**Large ribosomal subunit protein bL9m (MRPL9), Homo sapiens (entries 1 to 231 of 695)**

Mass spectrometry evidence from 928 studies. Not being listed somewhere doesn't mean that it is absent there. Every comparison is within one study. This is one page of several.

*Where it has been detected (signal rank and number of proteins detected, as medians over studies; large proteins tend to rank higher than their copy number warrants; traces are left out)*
- NCI-H660 cells	rank 760 of 9500 (1 study)
- endothelial colony forming cells	rank 750 of 8300 (1 study)
- prostate tumor orthograft (Homo sapiens with Mus musculus)	rank 530 of 3000 (1 study)
- 1321N1 cells	rank 1200 of 11000 (1 study)
- IMR-90 cells	rank 1000 of 7500 (1 study)
- proximal tubular epithelial cells	rank 940 of 6400 (1 study)
- HEK293A cells	rank 790 of 4400 (1 study)
- Panc 10.05 cells	rank 900 of 5500 (1 study)
- 143B cells	rank 860 of 4500 (1 study)
- OV231 cells	rank 1200 of 7200 (1 study)
- NCI-H23 cells	rank 1000 of 5400 (2 studies, 820 to 1300)
- pluripotent stem cells	rank 1100 of 5600 (1 study)
- PSN1 cells	rank 1400 of 8900 (1 study)
- VL-17A cells	rank 1200 of 6100 (1 study)
- prostate cancer cells	rank 1300 of 7100 (3 studies, 620 to 2000)
- mammary xenograft tumor (Homo sapiens with Mus musculus)	rank 1500 of 8100 (1 study)
- LNCaP AI cells	rank 1400 of 6700 (1 study)
- MAST109 cells	rank 1600 of 8700 (1 study)
- LS180 cells	rank 1800 of 11000 (1 study)
- Calu-3 cells	rank 1500 of 7400 (2 studies)
- H460 cells	rank 1400 of 6500 (1 study)
- TT cells	rank 1600 of 8100 (1 study)
- KYSE-270 cells	rank 1600 of 8300 (1 study)
- VCaP cells	rank 1400 of 6300 (2 studies, 1100 to 1600)
- PEO1 cells	rank 1400 of 6300 (1 study)
- JHOC-5 cells	rank 1500 of 6900 (2 studies, 1100 to 1800)
- CD4+ CAR-T cells	rank 1300 of 5100 (1 study)
- mobilized peripheral blood CD34+ cells	rank 1600 of 8300 (1 study)
- KCNR cells	rank 1700 of 8700 (1 study)
- colorectal adenoma	rank 1300 of 5200 (2 studies)
- H441 cells	rank 1600 of 7600 (3 studies, 720 to 1800)
- BLM cells	rank 1600 of 7700 (1 study)
- MCF10A cells	rank 1500 of 6300 (7 studies, 660 to 1800)
- 22Rv1 cells	rank 1400 of 5600 (6 studies, 730 to 2900)
- leukemic stem/progenitor cells	rank 1700 of 7800 (1 study)
- glioma stem cells	rank 1600 of 7000 (3 studies, 1000 to 2900)
- SW1463 cells	rank 1800 of 8600 (1 study)
- rectal cancer	rank 1200 of 4000 (1 study)
- N/TERT-1 keratinocytes	rank 1600 of 6900 (1 study)
- iPSC-derived cardiomyocytes	rank 1500 of 6000 (7 studies, 1400 to 2200)
- vertebra bone marrow	rank 1400 of 5400 (1 study)
- 293T cells (Homo sapiens with Severe acute respiratory syndrome coronavirus 2)	rank 1700 of 7600 (1 study)
- Ewing sarcoma cells	rank 1700 of 7300 (1 study)
- CD4+ T cells	rank 1800 of 7700 (2 studies, 870 to 2700)
- colon cancer cells	rank 1600 of 6100 (1 study)
- CuFi-5 cells	rank 1200 of 3700 (1 study)
- HT-29 cells	rank 1700 of 7500 (5 studies, 450 to 3500)
- iPSC-derived dopaminergic neurons	rank 1900 of 8800 (1 study)
- OVCAR-3 cells	rank 1900 of 8700 (2 studies, 1600 to 2100)
- RD cells	rank 1800 of 7700 (2 studies, 1600 to 1900)
- lymphoma cell lines	rank 1900 of 9100 (1 study)
- KM12C cells	rank 1700 of 6800 (1 study)
- occipital artery	rank 1300 of 4200 (1 study)
- LS1034 cells	rank 1800 of 7900 (1 study)
- SK-MEL-147 cells	rank 1800 of 8000 (1 study)
- Huh7 cells (Homo sapiens with Severe acute respiratory syndrome coronavirus 2)	rank 1600 of 5900 (2 studies, 1500 to 1600)
- cholangiocytes	rank 1800 of 7500 (1 study)
- SU.86.86 cells	rank 1800 of 7900 (1 study)
- T-REx-293 cells	rank 1700 of 7100 (2 studies, 1500 to 2000)
- Calu-3 cells (Homo sapiens with Severe acute respiratory syndrome coronavirus 2)	rank 1800 of 7400 (4 studies, 1500 to 2300)
- pericytes	rank 1700 of 6500 (1 study)
- neural progenitor cells	rank 1800 of 7500 (2 studies, 1300 to 2400)
- induced neurons	rank 1900 of 7600 (3 studies, 1300 to 2600)
- LNCaP cells	rank 1600 of 6000 (7 studies, 740 to 2500)
- gastric cancer cell lines	rank 1900 of 7500 (1 study)
- RH36 cells	rank 1400 of 4300 (1 study)
- SK-N-BE(2) cells	rank 1700 of 6600 (2 studies, 1500 to 1900)
- RPMI-8226 cells	rank 1500 of 4900 (3 studies, 450 to 1700)
- pelvis bone marrow	rank 1600 of 5500 (1 study)
- HMC3 cells	rank 1900 of 8100 (2 studies, 1400 to 2500)
- neural stem cells	rank 2000 of 8400 (2 studies)
- bone marrow plasma cells	rank 1600 of 4900 (2 studies, 1500 to 1600)
- Huh7 cells	rank 1900 of 7300 (10 studies, middle half 1700 to 2000)
- differentiated neural progenitor cells	rank 1700 of 5900 (1 study)
- SK-N-SH cells (Homo sapiens with Severe acute respiratory syndrome coronavirus 2)	rank 1500 of 4600 (1 study)
- HEK293T cells (Homo sapiens with Severe acute respiratory syndrome coronavirus 2)	rank 1600 of 5200 (1 study)
- nasal epithelium ALI culture	rank 1500 of 4300 (1 study)
- U-87 MG cells	rank 2000 of 7900 (2 studies, 1300 to 2700)
- PNT1A cells	rank 1700 of 5300 (1 study)
- GSC456 glioblastoma stem cells	rank 1900 of 7000 (1 study)
- WM239A cells	rank 1900 of 7200 (1 study)
- induced pluripotent stem cells	rank 2000 of 7700 (15 studies, middle half 1700 to 2300)
- Panc-1 cells	rank 1900 of 7200 (4 studies, 1100 to 2300)
- embryonic stem cells	rank 1900 of 7200 (5 studies, 830 to 3200)
- EBC-1 cells	rank 1900 of 7100 (1 study)
- H1299 cells	rank 2000 of 7300 (3 studies, 1700 to 2800)
- Mast97 cells	rank 2200 of 8700 (1 study)
- myospheres	rank 1200 of 2500 (1 study)
- KM12 cells	rank 1700 of 5500 (2 studies, 1200 to 2300)
- iPSC-derived endothelial cells	rank 1900 of 6700 (1 study)
- MDA-MB-468 cells	rank 1800 of 6200 (4 studies, 1500 to 2100)
- SK-MEL-2 cells	rank 1900 of 6600 (1 study)
- Huh7 cells (Homo sapiens with MERS coronavirus)	rank 2000 of 6900 (1 study)
- BT-474 cells	rank 1800 of 5800 (4 studies, 1300 to 3200)
- HD-MB03 cells	rank 1600 of 4300 (2 studies, 1500 to 1600)
- temporal artery	rank 1500 of 4200 (1 study)
- Caco-2 cells	rank 2000 of 6800 (3 studies, 1500 to 2100)
- TIG-3 cells	rank 1900 of 6700 (1 study)
- heart left ventricle	rank 2000 of 6800 (2 studies, 1700 to 2200)
- lung adenocarcinoma cells	rank 2000 of 7100 (2 studies, 1100 to 2900)
- nasal epithelium ALI culture (Homo sapiens with Severe acute respiratory syndrome coronavirus 2)	rank 1600 of 4300 (1 study)
- HepG2 cells	rank 1800 of 5800 (21 studies, middle half 1400 to 2100)
- Expi293F cells	rank 1400 of 3400 (1 study)
- MO3.13 cells	rank 1300 of 3200 (1 study)
- HUVEC	rank 1900 of 6500 (5 studies, 1700 to 3500)
- interventricular septum	rank 1800 of 5400 (1 study)
- urothelial tumoroids	rank 1500 of 3800 (1 study)
- breast	rank 1900 of 5900 (1 study)
- cultured breast cell line	rank 2000 of 6900 (1 study)
- MV4-11 cells	rank 1900 of 6300 (6 studies, 1200 to 2400)
- tumor	rank 1900 of 6200 (1 study)
- gingival fibroblasts (Homo sapiens with Human alphaherpesvirus 1)	rank 1800 of 5200 (1 study)
- NCI-H1975 cells	rank 1800 of 5500 (2 studies, 1700 to 2000)
- HEK293 cells	rank 2000 of 6500 (40 studies, middle half 1400 to 2300)
- D283 Med cells	rank 2400 of 9600 (1 study)
- low-grade serous ovarian carcinoma cell lines	rank 1900 of 5500 (1 study)
- MM.1S cells	rank 1900 of 5600 (8 studies, middle half 1800 to 2200)
- HEK293 Flp-In cells	rank 2300 of 8400 (1 study)
- liver metastasis	rank 2100 of 7000 (1 study)
- cervical squamous cell carcinoma cells	rank 2000 of 6300 (1 study)
- pancreatic cancer cell lines	rank 1500 of 3500 (1 study)
- HEL cells	rank 1900 of 5500 (1 study)
- SH-SY5Y cells	rank 2200 of 7500 (11 studies, middle half 1700 to 2800)
- CD8+ CAR-T cells	rank 2000 of 6400 (1 study)
- SK-BR-3 cells	rank 1700 of 4400 (2 studies, 1400 to 2000)
- 293T cells	rank 1900 of 5400 (2 studies, 1700 to 2100)
- tumor pericytes	rank 1900 of 5600 (1 study)
- pericytes (Homo sapiens with Severe acute respiratory syndrome coronavirus 2)	rank 2100 of 6500 (1 study)
- limbal epithelial stem cells	rank 1600 of 4100 (1 study)
- iPSC-derived cardiac cells	rank 2100 of 6800 (1 study)
- NCI-H2030 cells	rank 1900 of 5600 (2 studies, 1200 to 2700)
- MEG-01 cells	rank 2200 of 7300 (2 studies)
- MDA-MB-231-LM2 cells	rank 1900 of 5600 (1 study)
- LS174T cells	rank 2000 of 6000 (1 study)
- pericytes (Homo sapiens with Human immunodeficiency virus 1 with Severe acute respiratory syndrome coronavirus 2)	rank 2100 of 6500 (1 study)
- HL-60 cells	rank 1900 of 5500 (4 studies, 890 to 3100)
- BE(2)-C cells	rank 1900 of 5400 (2 studies, 1600 to 2300)
- SKOV3-IP1 cells	rank 2100 of 6300 (1 study)
- RERF-LC-KJ cells	rank 1500 of 3300 (1 study)
- THP-1 cells	rank 1900 of 5100 (13 studies, middle half 1700 to 2200)
- prefrontal cortex	rank 2400 of 8500 (1 study)
- SK-N-BE(2)-C cells	rank 1800 of 4700 (1 study)
- HSC-6 cells	rank 1500 of 3200 (1 study)
- trophectoderm-like cells	rank 2500 of 8600 (1 study)
- SK-MEL-28 cells	rank 2200 of 7000 (2 studies, 1900 to 2500)
- pheochromocytoma cells	rank 1600 of 3600 (1 study)
- SNU-C5 cells (Homo sapiens with Escherichia coli)	rank 2500 of 9100 (1 study)
- NB1 cells	rank 2400 of 8300 (2 studies, 2100 to 2800)
- SUM159PT cells	rank 2000 of 5600 (5 studies, 1200 to 3600)
- astrocytes (Homo sapiens with Human immunodeficiency virus 1 with Severe acute respiratory syndrome coronavirus 2)	rank 2000 of 5600 (1 study)
- SW620 cells	rank 2200 of 6800 (3 studies, 1600 to 2600)
- SD-1 cells	rank 2000 of 5700 (1 study)
- QBI-293 cells	rank 2200 of 7000 (1 study)
- iPSC-derived cardiomyocyte differentiation culture	rank 1800 of 4400 (1 study)
- MIA PaCa-2 cells	rank 2100 of 6100 (9 studies, middle half 1600 to 2400)
- Hep3B2.1-7 cells	rank 2200 of 6600 (1 study)
- OECM-1 cells	rank 2200 of 6700 (1 study)
- iPSC-derived astrocytes	rank 2200 of 6800 (4 studies, 1200 to 3500)
- prostate cancer organoids	rank 2300 of 7100 (1 study)
- KM12L4a cells	rank 2000 of 5600 (1 study)
- T47D cells	rank 1900 of 4800 (7 studies, 1400 to 2500)
- Hs 578T cells	rank 2000 of 5600 (2 studies, 1300 to 2800)
- RMG-1 cells	rank 1400 of 2500 (1 study)
- iPSC-derived macrophages	rank 2300 of 7200 (2 studies, 1600 to 3100)
- right atrium	rank 2000 of 5200 (2 studies, 1800 to 2100)
- LP-1 cells	rank 2500 of 8100 (1 study)
- A549 cells (Homo sapiens with Influenza A virus)	rank 2300 of 7100 (4 studies, 1300 to 2700)
- fibroblasts (Homo sapiens with Human betaherpesvirus 5)	rank 2300 of 6900 (1 study)
- PLB-985 cells	rank 2100 of 5900 (1 study)
- SK-N-BE(2) cells (Homo sapiens with Human alphaherpesvirus 3)	rank 2000 of 5600 (1 study)
- HSMM-C3 cells	rank 1800 of 4100 (1 study)
- H4 neuroglioma cells	rank 1600 of 3500 (1 study)
- KM12SM cells	rank 2200 of 6700 (1 study)
- coronary artery endothelial cells	rank 1900 of 4700 (3 studies, 1700 to 2000)
- MCF-7 cells	rank 2200 of 6100 (22 studies, middle half 1500 to 2700)
- Ramos cells	rank 2100 of 5500 (4 studies, 1600 to 2300)
- colon organoids	rank 2000 of 5400 (2 studies, 1800 to 2300)
- SIG-M5 cells	rank 2100 of 5800 (1 study)
- mesangial cells	rank 2300 of 6800 (1 study)
- urothelial tumor cells	rank 1700 of 3700 (1 study)
- HT-1080 cells	rank 2300 of 6600 (4 studies, 1600 to 2900)
- SNU-C5 cells	rank 2500 of 8000 (1 study)
- Caco-2 cells (Homo sapiens with Severe acute respiratory syndrome coronavirus 2)	rank 2000 of 5100 (4 studies, 1400 to 2900)
- HaCaT cells (Homo sapiens with Human alphaherpesvirus 1)	rank 2100 of 5800 (1 study)
- osteosarcoma cells	rank 2400 of 7100 (1 study)
- A431 cells	rank 2200 of 6200 (4 studies, 1700 to 2800)
- LX-2 cells	rank 2400 of 7300 (2 studies, 1700 to 3100)
- SK-OV-3 cells	rank 2000 of 4800 (3 studies, 1500 to 2500)
- Huh1 cells	rank 2100 of 5900 (2 studies, 1900 to 2400)
- OVSAHO cells	rank 2000 of 5000 (1 study)
- HEK293T cells	rank 2100 of 5600 (37 studies, middle half 1600 to 2600)
- HFF-1 cells (Homo sapiens with Human betaherpesvirus 5)	rank 2000 of 5100 (1 study)
- OCI-AML5 cells	rank 2200 of 5900 (1 study)
- EA.hy926 cells	rank 2500 of 7900 (2 studies, 2400 to 2600)
- DLD-1 cells	rank 2500 of 7800 (4 studies, 2400 to 3100)
- stem cell-derived cerebral organoids	rank 2100 of 5600 (1 study)
- EOL-1 cells	rank 2200 of 5900 (1 study)
- HaCaT cells	rank 2200 of 5800 (5 studies, 880 to 2900)
- Merkel cell carcinoma xenograft tumor (Homo sapiens with Mus musculus)	rank 3000 of 11000 (1 study)
- A549 cells (Homo sapiens with Severe acute respiratory syndrome coronavirus 2)	rank 1900 of 4500 (3 studies, 1900 to 2000)
- A2780 cells	rank 2300 of 6100 (4 studies, 1500 to 3200)
- umbilical vein endothelial cells	rank 2200 of 5900 (3 studies, 780 to 3500)
- BT12 cells	rank 1400 of 2400 (1 study)
- ChiPS4 cells	rank 1800 of 3900 (1 study)
- giant cell tumor of bone cells	rank 2400 of 7000 (1 study)
- SeAx cells	rank 1700 of 3500 (1 study)
- astrocytes (Homo sapiens with Severe acute respiratory syndrome coronavirus 2)	rank 2200 of 5600 (1 study)
- brain microvascular endothelial cells	rank 2000 of 4900 (5 studies, 1800 to 2100)
- SEM cells	rank 2600 of 8100 (1 study)
- patient-derived tumoroids	rank 2400 of 6600 (1 study)
- RD cells (Homo sapiens with Enterovirus A71)	rank 1500 of 2600 (1 study)
- urothelial cells	rank 2500 of 7500 (1 study)
- iPSC-derived microglia	rank 2400 of 6700 (2 studies, 1600 to 3200)
- lung endothelial cells	rank 2700 of 8500 (1 study)
- LPS141 cells	rank 2400 of 6600 (1 study)
- AC16 cells	rank 2400 of 6500 (2 studies, 1500 to 3200)
- naive pluripotent stem cells	rank 1900 of 4300 (1 study)
- soleus muscle	rank 1800 of 3600 (1 study)
- luminal progenitor cells	rank 2300 of 5800 (1 study)
- kidney endothelial cells	rank 2700 of 8500 (1 study)
- A549 cells	rank 2400 of 6500 (24 studies, middle half 2100 to 2800)
- H4 cells	rank 2100 of 5100 (1 study)
- THP-1 cells (Homo sapiens with Semliki Forest virus)	rank 2100 of 4900 (1 study)
- LUHMES cells	rank 2000 of 4700 (2 studies, 1700 to 2400)
- dermal microvascular endothelial cells	rank 2400 of 6700 (2 studies, 2200 to 2600)
- KMS-34 cells	rank 2000 of 4700 (1 study)
- LM3 cells	rank 2200 of 5300 (1 study)
- endothelial cells	rank 2000 of 4300 (1 study)
- Ewing sarcoma xenograft tumors (Homo sapiens with Mus musculus)	rank 2200 of 5600 (1 study)
- HCT116 cells	rank 2300 of 5800 (27 studies, middle half 1900 to 2700)
- pancreatic islets	rank 2500 of 6900 (1 study)